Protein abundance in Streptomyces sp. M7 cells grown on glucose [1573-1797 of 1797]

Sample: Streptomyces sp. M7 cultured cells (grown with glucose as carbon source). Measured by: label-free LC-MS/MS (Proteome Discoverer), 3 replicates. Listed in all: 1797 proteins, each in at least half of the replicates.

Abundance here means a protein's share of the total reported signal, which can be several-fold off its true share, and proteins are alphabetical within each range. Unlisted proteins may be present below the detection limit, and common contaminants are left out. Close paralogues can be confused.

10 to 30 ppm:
- 1760.12.peg.1019 – Indigoidine synthase A-like protein, uncharacterized enzyme involved in pigment biosynthesis
- 1760.12.peg.1031 – Microcin C7 self-immunity protein mccF
- 1760.12.peg.1072 – putative aminoglycoside acetyltransferase
- 1760.12.peg.1146 – ATPase component CbiO of energizing module of cobalt ECF transporter
- 1760.12.peg.1150 – L-threonine 3-O-phosphate decarboxylase (EC 4.1.1.81)
- 1760.12.peg.1153 – Cobalamin biosynthesis protein CbiG / Cobalt-precorrin-3b C17-methyltransferase
- 1760.12.peg.1187 – CAIB/BAIF family protein
- 1760.12.peg.1215 – FIG01126937: hypothetical protein
- 1760.12.peg.1293 – putative ATPase
- 1760.12.peg.1365 – RecD-like DNA helicase YrrC
- 1760.12.peg.1366 – putative oxidoreductase
- 1760.12.peg.1386 – RecB family exonuclease
- 1760.12.peg.1513 – Translation elongation factor G-related protein
- 1760.12.peg.1515 – CDP-diacylglycerol--glycerol-3-phosphate 3-phosphatidyltransferase (EC 2.7.8.5)
- 1760.12.peg.1516 – Lauroyl/myristoyl acyltransferase
- 1760.12.peg.152 – ATP-dependent DNA ligase (EC 6.5.1.1)
- 1760.12.peg.1520 – Pyridoxine biosynthesis glutamine amidotransferase, glutaminase subunit (EC 2.4.2.-)
- 1760.12.peg.1532 – Probable peptidyl-prolyl cis-trans isomerase B (EC 5.2.1.8) (PPIase B) (Rotamase B)
- 1760.12.peg.1548 – putative secreted protein
- 1760.12.peg.1554 – Aspartate carbamoyltransferase (EC 2.1.3.2)
- 1760.12.peg.1578 – 5-aminopentanamidase (EC 3.5.1.30)
- 1760.12.peg.1629 – Chromosome segregation ATPase
- 1760.12.peg.1690 – FIG00945063: hypothetical protein
- 1760.12.peg.1718 – FIG01122396: hypothetical protein
- 1760.12.peg.1745 – putative peptidase
- 1760.12.peg.1793 – sensor histidine kinase
- 1760.12.peg.1868 – Lactate 2-monooxygenase (EC 1.13.12.4)
- 1760.12.peg.1961 – hypothetical protein
- 1760.12.peg.200 – hypothetical protein
- 1760.12.peg.2022 – Succinate dehydrogenase cytochrome b subunit
- 1760.12.peg.2024 – 3-oxoacyl-[acyl-carrier protein] reductase (EC 1.1.1.100)
- 1760.12.peg.2031 – FIG01121838: hypothetical protein
- 1760.12.peg.21 – FIG01121067: hypothetical protein
- 1760.12.peg.2106 – Superfamily II DNA and RNA helicase
- 1760.12.peg.2138 – N-formylglutamate deformylase (EC 3.5.1.68)
- 1760.12.peg.2159 – ABC transporter substrate-binding protein
- 1760.12.peg.2161 – Alkanesulfonate monooxygenase (EC 1.14.14.5)
- 1760.12.peg.2194 – Trihydroxycyclohexane-1,2-dione acylhydrolase
- 1760.12.peg.2217 – Acetyl-CoA acetyltransferase (EC 2.3.1.9) @ Beta-ketoadipyl CoA thiolase (EC 2.3.1.-)
- 1760.12.peg.2305 – Dyp-type peroxidase family protein
- 1760.12.peg.2310 – ABC-type multidrug transport system, ATPase component
- 1760.12.peg.2339 – FIG01121447: hypothetical protein
- 1760.12.peg.2372 – Chromosome (plasmid) partitioning protein ParB / Stage 0 sporulation protein J
- 1760.12.peg.2396 – putative DNA-binding protein
- 1760.12.peg.2416 – FIG01120900: hypothetical protein
- 1760.12.peg.2447 – putative hydrolase
- 1760.12.peg.2476 – Transcriptional regulator, contains XRE-family HTH domain
- 1760.12.peg.2527 – FIG01129250: hypothetical protein
- 1760.12.peg.2632 – Transamidase GatB domain protein
- 1760.12.peg.2666 – Serine-protein kinase RsbW (EC 2.7.11.1)
- 1760.12.peg.2671 – Permeases of the major facilitator superfamily / Thymidylate kinase (EC 2.7.4.9)
- 1760.12.peg.2695 – Transcriptional regulator, PadR family
- 1760.12.peg.2715 – FIG01135588: hypothetical protein
- 1760.12.peg.2721 – FIG01121288: hypothetical protein
- 1760.12.peg.2809 – glycosyl hydrolase
- 1760.12.peg.2842 – FIG01123164: hypothetical protein
- 1760.12.peg.2845 – Monoamine oxidase (1.4.3.4)
- 1760.12.peg.2871 – FIG01122131: hypothetical protein
- 1760.12.peg.2880 – L-proline glycine betaine ABC transport system permease protein ProV (TC 3.A.1.12.1)
- 1760.12.peg.2909 – SC1B5.06c, unknown, len: 249 aa
- 1760.12.peg.2918 – FIG01124438: hypothetical protein
- 1760.12.peg.2973 – cell division protein SepF
- 1760.12.peg.3004 – radical SAM domain protein
- 1760.12.peg.3151 – TetR-family transcriptional regulator
- 1760.12.peg.3190 – Haloalkane Dehalogenase (EC 3.8.1.5)
- 1760.12.peg.3260 – FIG038648: MoaD and/or ThiS families
- 1760.12.peg.3270 – Putative dimeric protein
- 1760.12.peg.3280 – FIG01125290: hypothetical protein
- 1760.12.peg.3282 – putative oxidoreductase
- 1760.12.peg.3301 – Glycerol-3-phosphate ABC transporter, ATP-binding protein UgpC (TC 3.A.1.1.3)
- 1760.12.peg.3316 – Transcriptional regulator, TetR family
- 1760.12.peg.3391 – alpha/beta hydrolase
- 1760.12.peg.3479 – FIG01125392: hypothetical protein
- 1760.12.peg.3552 – Undecaprenyl pyrophosphate synthetase (EC 2.5.1.31)
- 1760.12.peg.3605 – Putative coproporphyrinogen III oxidase of BS HemN-type, oxygen-independent (EC 1.3.99.22), in heat shock gene cluster
- 1760.12.peg.3606 – Serine phosphatase RsbU, regulator of sigma subunit
- 1760.12.peg.3607 – Two-component hybrid sensor and regulator
- 1760.12.peg.3643 – putative integral membrane protein.
- 1760.12.peg.369 – FIG01129486: hypothetical protein
- 1760.12.peg.3691 – Aldehyde dehydrogenase (EC 1.2.1.3)
- 1760.12.peg.3712 – sugar ABC transporter ATP-binding protein
- 1760.12.peg.3754 – Transcriptional regulator, TetR family
- 1760.12.peg.3758 – oligopeptide binding protein
- 1760.12.peg.3834 – hypthetical protein SCD63.18c
- 1760.12.peg.3896 – LSU ribosomal protein L17p
- 1760.12.peg.3948 – Transcriptional regulator, TetR family
- 1760.12.peg.3999 – NADH-ubiquinone oxidoreductase chain M (EC 1.6.5.3)
- 1760.12.peg.4060 – Hypothetical, related to broad specificity phosphatases COG0406
- 1760.12.peg.4070 – FIG01132217: hypothetical protein
- 1760.12.peg.4095 – Glutamyl-tRNA reductase (EC 1.2.1.70)
- 1760.12.peg.4105 – NAD-independent protein deacetylase AcuC
- 1760.12.peg.4118 – Penicillin amidase precursor (EC 3.5.1.11)
- 1760.12.peg.4143 – Esterase A
- 1760.12.peg.4190 – Transcriptional regulator, TetR family
- 1760.12.peg.4234 – putative ABC transporter ATP-binding protein
- 1760.12.peg.4244 – Transcriptional regulator, ArsR family
- 1760.12.peg.4252 – N-formylglutamate deformylase (EC 3.5.1.68) [alternative form]
- 1760.12.peg.4348 – DNA pol III/ protein trafick
- 1760.12.peg.4349 – serine/threonine protein kinase
- 1760.12.peg.4384 – putative esterase
- 1760.12.peg.4457 – putative methyltransferase
- 1760.12.peg.4597 – Adenosylcobinamide-phosphate guanylyltransferase (EC 2.7.7.62)
- 1760.12.peg.46 – FIG01121607: hypothetical protein
- 1760.12.peg.4602 – PspA/IM30 family protein
- 1760.12.peg.4603 – FIG01122629: hypothetical protein
- 1760.12.peg.4652 – DNA polymerase III alpha subunit (EC 2.7.7.7)
- 1760.12.peg.4682 – rRNA small subunit methyltransferase H
- 1760.12.peg.4696 – 5,10-methylenetetrahydrofolate reductase (EC 1.5.1.20)
- 1760.12.peg.4705 – Probable serine/threonine-protein kinase pknL (EC 2.7.11.1)
- 1760.12.peg.476 – Various polyols ABC transporter, periplasmic substrate-binding protein
- 1760.12.peg.4770 – YrdC/Sua5 family protein, required for threonylcarbamoyladenosine (t(6)A) formation in tRNA
- 1760.12.peg.4818 – putative regulatory protein
- 1760.12.peg.4830 – ABC transporter permease protein
- 1760.12.peg.4832 – Oligopeptide transport ATP-binding protein OppF (TC 3.A.1.5.1)
- 1760.12.peg.4845 – vitamin-B12 independent methionine synthase family protein
- 1760.12.peg.4871 – TetR-family transcriptional regulator
- 1760.12.peg.4897 – putative sensor-like histidine kinase
- 1760.12.peg.4927 – FIG01126060: hypothetical protein
- 1760.12.peg.503 – FIG01050400: hypothetical protein
- 1760.12.peg.5046 – putative phosphotransferase
- 1760.12.peg.5093 – hypothetical protein
- 1760.12.peg.526 – 2-polyprenyl-6-methoxyphenol hydroxylase and related FAD-dependent oxidoreductases
- 1760.12.peg.5360 – TetR-family transcriptional regulator
- 1760.12.peg.5459 – hypothetical protein
- 1760.12.peg.555 – Alcohol dehydrogenase (EC 1.1.1.1)
- 1760.12.peg.567 – putative ABC transporter ATP-binding protein
- 1760.12.peg.57 – 3-ketoacyl-CoA thiolase (EC 2.3.1.16) / Acetyl-CoA acetyltransferase (EC 2.3.1.9)
- 1760.12.peg.5706 – putative hydrolase
- 1760.12.peg.5761 – FIG01124344: hypothetical protein
- 1760.12.peg.5807 – Long-chain-fatty-acid--CoA ligase (EC 6.2.1.3)
- 1760.12.peg.5829 – Porphobilinogen deaminase (EC 2.5.1.61)
- 1760.12.peg.5839 – Trehalose synthase (EC 5.4.99.16)
- 1760.12.peg.5847 – putative two-component system response regulator
- 1760.12.peg.5851 – FIG01121197: hypothetical protein
- 1760.12.peg.5912 – COG2110, Macro domain, possibly ADP-ribose binding module
- 1760.12.peg.6046 – Beta-galactosidase (EC 3.2.1.23)
- 1760.12.peg.6161 – putative ABC transporter ATP-binding protein
- 1760.12.peg.6167 – Enoyl-CoA hydratase (EC 4.2.1.17)
- 1760.12.peg.6273 – Transcriptional regulator, MarR family
- 1760.12.peg.6277 – Phosphoenolpyruvate-dihydroxyacetone phosphotransferase (EC 2.7.1.121), ADP-binding subunit DhaL
- 1760.12.peg.6315 – hypothetical protein
- 1760.12.peg.6358 – Cysteine synthase B (EC 2.5.1.47)
- 1760.12.peg.6365 – 23S rRNA (guanine-N-2-) -methyltransferase rlmG (EC 2.1.1.-)
- 1760.12.peg.637 – putative secreted protein
- 1760.12.peg.6416 – Malate synthase
- 1760.12.peg.6423 – 1-acyl-sn-glycerol-3-phosphate acyltransferase (EC 2.3.1.51)
- 1760.12.peg.6449 – N-acetylglucosamine kinase of eukaryotic type (EC 2.7.1.59)
- 1760.12.peg.6488 – FIG01123594: hypothetical protein
- 1760.12.peg.6530 – Pantothenate kinase (EC 2.7.1.33)
- 1760.12.peg.6588 – 4-Hydroxy-2-oxoglutarate aldolase (EC 4.1.3.16) / 2-dehydro-3-deoxyphosphogluconate aldolase (EC 4.1.2.14)
- 1760.12.peg.670 – Oligopeptide transport ATP-binding protein oppD
- 1760.12.peg.6796 – Fumarylacetoacetate hydrolase family protein
- 1760.12.peg.6817 – Transcriptional regulator, MarR family
- 1760.12.peg.685 – N-acetyl-1-D-myo-inosityl-2-amino-2-deoxy-alpha-D-glucopyranoside deacetylase MshB
- 1760.12.peg.6954 – putative peptide modification system cyclase
- 1760.12.peg.7057 – FIG01122066: hypothetical protein
- 1760.12.peg.7070 – putative ppGpp synthetase/hydrolase
- 1760.12.peg.7077 – tRNA-i(6)A37 methylthiotransferase
- 1760.12.peg.724 – putative ATP-dependent RNA helicase
- 1760.12.peg.835 – hypothetical protein
- 1760.12.peg.84 – 3-oxoacyl-[acyl-carrier protein] reductase (EC 1.1.1.100)
- 1760.12.peg.841 – ATP-dependent protease La (EC 3.4.21.53) Type I
- 1760.12.peg.880 – Transcriptional regulator, GntR family
- 1760.12.peg.948 – Transcriptional regulator, MarR family

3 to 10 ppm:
- 1760.12.peg.1329 – Transcriptional regulator, TetR family
- 1760.12.peg.1380 – Glycerol operon regulatory protein
- 1760.12.peg.1451 – COG1649 predicted glycoside hydrolase
- 1760.12.peg.1627 – FIG01131824: hypothetical protein
- 1760.12.peg.1650 – Dihydropteroate synthase (EC 2.5.1.15)
- 1760.12.peg.1728 – ATP-dependent helicase
- 1760.12.peg.1763 – Trehalose synthase (EC 5.4.99.16)
- 1760.12.peg.1824 – FIG01126464: hypothetical protein
- 1760.12.peg.1926 – Bifunctional protein: zinc-containing alcohol dehydrogenase
- 1760.12.peg.2147 – Periplasmic binding protein
- 1760.12.peg.2188 – Inositol transport system ATP-binding protein
- 1760.12.peg.2319 – Transport ATP-binding protein CydCD
- 1760.12.peg.245 – FIG01121045: hypothetical protein
- 1760.12.peg.2746 – Acetoacetyl-CoA synthetase (EC 6.2.1.16) / Long-chain-fatty-acid--CoA ligase (EC 6.2.1.3)
- 1760.12.peg.2752 – hypothetical protein
- 1760.12.peg.2875 – FIG01124470: hypothetical protein
- 1760.12.peg.2955 – Putative translation initiation inhibitor, yjgF family
- 1760.12.peg.345 – Ribose operon repressor
- 1760.12.peg.359 – Putative DNA-binding protein
- 1760.12.peg.3810 – FIG01121686: hypothetical protein
- 1760.12.peg.4044 – Gene SCO4494, often clustered with other genes in menaquinone via futalosine pathway
- 1760.12.peg.4167 – rRNA small subunit methyltransferase I
- 1760.12.peg.424 – FIG01121711: hypothetical protein
- 1760.12.peg.425 – conserved hypothetical protein SC6D10.11
- 1760.12.peg.433 – 6-phospho-beta-glucosidase (EC 3.2.1.86)
- 1760.12.peg.4388 – Beta-glucosidase (EC 3.2.1.21)
- 1760.12.peg.4553 – Transcriptional regulator, TetR family
- 1760.12.peg.472 – Glycerol-3-phosphate regulon repressor, DeoR family
- 1760.12.peg.4833 – putative membrane protein
- 1760.12.peg.4838 – Cysteine desulfurase (EC 2.8.1.7)
- 1760.12.peg.489 – O-succinylbenzoate synthase (EC 4.2.1.113)
- 1760.12.peg.4945 – Chromosome partition protein smc
- 1760.12.peg.497 – Xanthine dehydrogenase iron-sulfur subunit (EC 1.17.1.4)
- 1760.12.peg.5033 – Butyryl-CoA dehydrogenase (EC 1.3.99.2)
- 1760.12.peg.5292 – FIG01126082: hypothetical protein
- 1760.12.peg.5359 – alpha/beta hydrolase
- 1760.12.peg.5460 – hypothetical protein
- 1760.12.peg.5461 – FIG131131: hypothetical toxin
- 1760.12.peg.5478 – acetyltransferase, GNAT family
- 1760.12.peg.5552 – Phosphoenolpyruvate synthase (EC 2.7.9.2)
- 1760.12.peg.5888 – Gamma-glutamyltranspeptidase (EC 2.3.2.2)
- 1760.12.peg.6084 – putative 6-phospho-beta-glucosidase
- 1760.12.peg.617 – FIG01129200: hypothetical protein
- 1760.12.peg.6178 – O-antigen export system, permease protein
- 1760.12.peg.6183 – Phytoene desaturase, pro-zeta-carotene producing (EC 1.-.-.-)
- 1760.12.peg.6240 – N-acetylmuramoyl-L-alanine amidase (EC 3.5.1.28)
- 1760.12.peg.630 – Serine phosphatase RsbU, regulator of sigma subunit
- 1760.12.peg.6750 – Short-chain dehydrogenases/reductases (SDR)
- 1760.12.peg.6789 – Transcriptional regulator, LacI family
- 1760.12.peg.7062 – DinG family ATP-dependent helicase YoaA
- 1760.12.peg.7109 – Ribosomal protein S12p Asp88 (E. coli) methylthiotransferase
- 1760.12.peg.7110 – FIG01121434: hypothetical protein

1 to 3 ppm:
- 1760.12.peg.2816 – Acyl-CoA dehydrogenase (EC 1.3.99.3)
- 1760.12.peg.3883 – hypothetical protein
- 1760.12.peg.4534 – Transcriptional regulator, TetR family
- 1760.12.peg.469 – Erythritol kinase EryA (EC 2.7.1.27)
- 1760.12.peg.4895 – multi-component regulatory system-7
- 1760.12.peg.6756 – Oxidoreductase

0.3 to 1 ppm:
- 1760.12.peg.2046 – hypothetical protein
- 1760.12.peg.4117 – Na(+)/H(+) antiporter
- 1760.12.peg.5037 – GCN5-related N-acetyltransferase, FIGfam019367